## Cer 19:1;O3/24:0

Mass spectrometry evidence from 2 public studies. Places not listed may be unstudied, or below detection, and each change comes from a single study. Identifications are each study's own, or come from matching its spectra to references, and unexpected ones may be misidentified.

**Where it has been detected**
- skeletal muscle (Danio rerio) — 1 study
- leaf (Lactuca sativa) — 1 study
- leaf (Ocimum basilicum) — 1 study